**OLFM1 Noelin, Homo sapiens**

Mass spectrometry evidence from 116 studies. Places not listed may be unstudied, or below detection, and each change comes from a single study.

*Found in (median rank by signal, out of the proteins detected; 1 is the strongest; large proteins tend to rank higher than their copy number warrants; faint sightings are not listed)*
  vitreous humor [rank 290 of 650 (2 studies, 210 to 360)]
  temporal cortex [rank 880 of 4800 (2 studies, 780 to 980)]
  blood plasma [rank 320 of 550 (14 studies, middle half 300 to 340)]
  premotor cortex [rank 840 of 3700 (1 study)]
  prefrontal cortex [rank 1000 of 5000 (2 studies, 790 to 1200)]
  cerebrospinal fluid [rank 460 of 1000 (13 studies, middle half 400 to 530)]
  blood serum [rank 310 of 460 (4 studies, 250 to 350)]
  aqueous humor [rank 420 of 780 (5 studies, 380 to 560)]
  surgical drain fluid [rank 640 of 1700 (1 study)]
  cerebral cortex [rank 1200 of 5500 (5 studies, 710 to 1700)]
  motor cortex [rank 960 of 3000 (1 study)]
  drain fluid [rank 820 of 1500 (1 study)]
  perirhinal cortex [rank 1600 of 4900 (1 study)]
  CA1 region of hippocampus [rank 1700 of 5300 (1 study)]
  sensorimotor cortex [rank 1300 of 3200 (1 study)]
  middle temporal gyrus [rank 1300 of 3200 (1 study)]
  entorhinal cortex [rank 1700 of 4800 (1 study)]
  hippocampus [rank 1600 of 4100 (4 studies, 1000 to 2200)]
  dorsolateral prefrontal cortex [rank 1300 of 2800 (1 study)]
  white matter [rank 2100 of 6900 (1 study)]
  bronchoalveolar lavage fluid [rank 1300 of 1800 (1 study)]
  iPSC-derived neuronal cells [rank 2600 of 7600 (1 study)]
  iPSC-derived neural cells [rank 2800 of 8300 (1 study)]
  frontal cortex [rank 1900 of 3700 (3 studies, 1000 to 2000)]
  occipital cortex [rank 1900 of 3800 (1 study)]
  cerebral organoids [rank 2600 of 6900 (2 studies, 1700 to 3500)]
  brain [rank 2100 of 4500 (4 studies, 500 to 4100)]
  iPSC-derived dopaminergic neurons [rank 3000 of 8800 (1 study)]
  dentate gyrus [rank 2400 of 4900 (1 study)]
  cerebellum [rank 2200 of 3700 (1 study)]
  cortical organoids [rank 2900 of 6100 (1 study)]
  iPSC-derived neurons [rank 3300 of 6900 (3 studies, 2400 to 4500)]
  high-grade glioma [rank 2700 of 4600 (1 study)]
  Ewing sarcoma cells [rank 3400 of 7300 (1 study)]
  olfactory mucosa [rank 2300 of 3300 (1 study)]
  pheochromocytoma cells [rank 2400 of 3600 (1 study)]
  iPSC-derived cortical neurons [rank 3000 of 4600 (1 study)]
  iPSC-derived cardiomyocytes [rank 3700 of 6000 (1 study)]
  hippocampal graft (Homo sapiens with Mus musculus) [rank 4300 of 7600 (1 study)]
  Merkel cell carcinoma xenograft tumor (Homo sapiens with Mus musculus) [rank 5300 of 11000 (1 study)]
  induced neurons [rank 4900 of 8700 (2 studies, 4600 to 5200)]
  BT-549 cells [rank 4600 of 7500 (1 study)]
  NCI-H660 cells [rank 5300 of 9500 (1 study)]
  D283 Med cells [rank 6300 of 9600 (1 study)]

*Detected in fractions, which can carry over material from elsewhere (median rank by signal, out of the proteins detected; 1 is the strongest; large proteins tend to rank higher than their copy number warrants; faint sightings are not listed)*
  cerebral organoids, extracellular vesicles [rank 44 of 1300 (1 study)]
  blood plasma, depleted of abundant proteins [rank 250 of 1900 (6 studies, 190 to 350)]
  blood serum, depleted of abundant proteins [rank 220 of 1100 (3 studies, 220 to 270)]
  Kelly cells, culture medium [rank 180 of 690 (1 study)]
  SW480 cells, culture medium [rank 500 of 5100 (1 study)]
  white matter, extracellular vesicles [rank 560 of 3500 (1 study)]
  cerebrospinal fluid, bead-enriched fraction [rank 370 of 1500 (1 study)]
  retina, lysis buffer extract [rank 660 of 4400 (1 study)]
  HS-5 cells, culture medium [rank 460 of 1900 (1 study)]
  angular gyrus, sarkosyl-insoluble fraction [rank 1300 of 7500 (1 study)]
  cerebral cortex, synaptoneurosomes [rank 1500 of 5400 (1 study)]

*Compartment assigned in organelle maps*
  nucleus (UniProt gives secreted and synapse) [NCI-H727 cells]
  plasma membrane [iNeurons]

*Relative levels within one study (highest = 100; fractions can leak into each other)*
  MCF7 cells 100, BT-20 cells 80, MDA-MB-157 cells 67, HCC38 cells 62, down to SUM149PT cells 36
  lung cancer cell lines culture medium 100, cancer-associated fibroblasts culture medium 29, colorectal cancer cell lines culture medium 21, pancreatic cancer cell lines culture medium 13
  fractions of blood plasma: depleted of abundant proteins 100

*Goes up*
  amniotic fluid supernatant from human fetal pregnancies | myelomeningocele vs healthy fetuses | 1.7-fold (n=18)
  serum from human adults depleted of abundant proteins | 4 months after COVID-19 vs acute phase | 1.6-fold (n=16)
  serum from human adults | ARDS vs healthy controls | 1.8-fold (n=5)
  serum from human adults | ventilator-associated pneumonia vs healthy controls | 1.8-fold (n=4)
  10-week cortical organoids differentiated from human induced pluripotent stem cells vs human induced pluripotent stem cells (UCLiOO017-A-1 line) | cortical organoids (IDMA medium) vs undifferentiated iPSCs | 21-fold (n=3)
  10-week cortical organoids differentiated from human induced pluripotent stem cells vs human induced pluripotent stem cells (UCLiOO017-A-1 line) | cortical organoids (BrainPhys medium) vs undifferentiated iPSCs | 33-fold (n=3)
  human neural stem cells differentiated in culture for 14 days vs human neural stem cells in culture | 14 days of differentiation (PBS) vs undifferentiated | 3.9-fold (n=3)
  frontal cortex tissue homogenates from human donors | Alzheimer's disease (Braak 4-6) vs non-demented controls (Braak 0-3) | 1.5-fold (n=30)
  human hiPSC-derived Ngn2-induced neurons vs human hiPSCs | Ngn2-induced neurons (18 days) vs hiPSCs | 32-fold (n=2)
  human KOLF2.1J iPSCs differentiated into neurons in culture | day 7 of neuronal differentiation vs undifferentiated iPSCs | 7.1-fold (n=5)
  human KOLF2.1J iPSCs differentiated into neurons in culture | day 10 of neuronal differentiation vs undifferentiated iPSCs | 7.7-fold (n=5)
  human KOLF2.1J iPSCs differentiated into neurons in culture | day 14 of neuronal differentiation vs undifferentiated iPSCs | 9.1-fold (n=5)
  human KOLF2.1J iPSCs differentiated into neurons in culture | day 21 of neuronal differentiation vs undifferentiated iPSCs | 15-fold (n=5)
  human KOLF2.1J iPSCs differentiated into neurons in culture | day 28 of neuronal differentiation vs undifferentiated iPSCs | 14-fold (n=5)
  human NGN3-inducible iPSC-derived neurons (NGN3m line) differentiated in culture | day 5 vs day 3 of doxycycline-induced NGN3 differentiation | quantified only in Day 5 (n=3)
  tissue-engineered human veins | reconditioning with whole blood vs decellularized | 1.5-fold (n=15)

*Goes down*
  blood plasma of infants | biliary atresia vs healthy controls | 1.9-fold (n=9)
  surgically resected breast tissue from patients with triple-negative breast cancer | triple-negative breast tumor vs matched adjacent non-tumor tissue | 3.2-fold (n=9)
  human H9 embryonic stem cell-derived induced neurons at day 12 of differentiation | FAM134C-GFP rescue vs double knockout without rescue | 1.4-fold (n=3)
  early-stage non-small cell lung cancer tumours | large cell neuroendocrine carcinoma vs adenocarcinoma | 1.4-fold (n=10)
  human NCI-H1944 lung adenocarcinoma cells | IFN-γ (24 h) vs no IFN-γ, both with negative control siRNA | 1.7-fold (n=3)
  human NCI-H1944 lung adenocarcinoma cells | IFN-γ (24 h) vs no IFN-γ, both with PTP4A1 siRNA | 1.9-fold (n=3)
  human NCI-H660 cells | compound T (48 h) vs DMSO | 2.5-fold (n=3)
  laser-microdissected grey matter of temporal cortex from human post-mortem brain | semantic dementia vs non-demented controls | 2.3-fold (n=22)
  post-mortem middle temporal lobe grey matter from human donors | early-onset Alzheimer's disease vs age-matched cognitively unimpaired younger controls | 2.1-fold (n=11)
  post-mortem middle temporal lobe grey matter from human donors | late-onset Alzheimer's disease vs age-matched cognitively unimpaired older controls | 1.7-fold (n=31)
  human WERI-RB1 retinoblastoma cells | etoposide-resistant WERI-ETOR vs parental WERI-RB1 | 3.7-fold (n=5)

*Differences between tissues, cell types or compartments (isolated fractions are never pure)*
  cortical brain tissue of healthy adult humans | isolated cerebral vessels vs bulk cortical tissue | 4-fold lower (n=4)
  laser-microdissected formalin-fixed post-mortem human brain tissue | white matter vs cortex in control brain | 3.9-fold lower (n=3)